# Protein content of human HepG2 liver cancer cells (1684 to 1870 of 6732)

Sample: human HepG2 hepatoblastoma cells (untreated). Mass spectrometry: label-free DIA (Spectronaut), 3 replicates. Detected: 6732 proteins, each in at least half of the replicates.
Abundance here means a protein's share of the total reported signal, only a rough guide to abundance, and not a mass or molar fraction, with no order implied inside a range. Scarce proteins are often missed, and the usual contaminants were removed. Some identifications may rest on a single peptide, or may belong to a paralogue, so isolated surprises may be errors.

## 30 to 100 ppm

* ABT1
* ACOT9
* ADPGK
* ADSS2
* AGTRAP
* AHNAK2
* ANXA11
* AQR
* ARHGAP18
* ARPC2
* ATP6V1G1
* B2M
* B4GALT5
* BCKDHB
* BCKDK
* BPNT2
* BTF3
* CALD1
* CAPN1
* CCL20
* CD46
* CERS2
* CFAP263
* CFDP1
* CHCHD1
* CHDH
* CIP2A
* CKAP5
* COG7
* CSNK2A2
* CSTF1
* CTPS1
* CUTA
* CYP4F11
* DBN1
* DDX19A
* DHRS4
* DIS3
* DNAJC19
* DPP3
* DUSP9
* DYNLRB1
* ECPAS
* EDC4
* EIF2A
* EIF2B3
* EIF3M
* EIF4A2
* ELOB
* ELOC
* ELP1
* EMD
* ENOPH1
* ENTPD2
* EZR
* F13A1
* FAH
* FAM162A
* FAM98B
* FBXO22
* FKBP2
* FKBP5
* FUCA1
* GAMT
* GET3
* GNA13
* GRWD1
* GSTK1
* GTF3C2
* GTF3C3
* HMOX2
* HNF4A
* HSPA6
* KLC4
* LEMD2
* LSM2
* LSS
* LUC7L2
* MADD
* MAIP1
* MAK16
* MCAM
* MGAT1
* MIX23
* MOV10
* MRPL1
* MRPL17
* MRPL46
* MRPL9
* MRPS14
* MRPS26
* MSMO1
* MST1R
* MTA3
* MTAP
* MTIF2
* MYG1
* NCBP2
* NDUFA7
* NDUFB7
* NDUFS4
* NELFCD
* NIT2
* NLN
* NUBP2
* NUP107
* NUP133
* NUP160
* NUP62
* OGFR
* OS9
* P3H4
* PACSIN3
* PAF1
* PAFAH1B1
* PAK2
* PARN
* PBXIP1
* PCYT2
* PDCD6IP
* PDXK
* PHYHIPL
* PMM2
* POLDIP2
* POLR2A
* POLR2E
* PPIH
* PPP1R8
* PRPF40A
* PRPS1
* PRPSAP1
* PSMB6
* PSMD5
* PTGES2
* PTK7
* QKI
* QNG1
* RAB21
* RABAC1
* RABGGTA
* RAD50
* RALB
* RBM12
* RBM22
* RBM42
* RCL1
* RFC3
* RGPD3
* RMDN3
* ROCK1
* RPA2
* RPAP1
* RPL10
* RPRD1A
* RRP9
* SACS
* SERPINB6
* SF3B5
* SFT2D3
* SLC25A15
* SLC35A2
* SMARCA4
* SMARCC1
* SMC1A
* SMS
* SNTB2
* SNX3
* SUPV3L1
* SYMPK
* TAF1C
* TMED1
* TMED4
* TMEM128
* TUBA4A
* TUBAL3
* UBQLN4
* UBR4
* UCHL5
* USP9X
* UTP20
* UTP6
* VBP1
* VCL
* YARS2
* YIPF3
* ZC3HAV1
* ZMYND8